== 4-Phosphopantetheine ==

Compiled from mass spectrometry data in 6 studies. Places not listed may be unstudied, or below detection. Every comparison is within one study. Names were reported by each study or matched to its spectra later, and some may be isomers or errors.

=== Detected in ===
  infected red blood cells (Plasmodium falciparum with Homo sapiens) | 4 studies
  blood plasma (Homo sapiens) | 1 study
  infected red blood cells (Plasmodium falciparum) | 1 study

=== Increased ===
  magnet-purified Plasmodium falciparum 3D7-infected human red blood cells; tadalafil analogue compound 19 (10x IC50, 2.5 h) vs DMSO: 3.2× (n=3, technical repeats)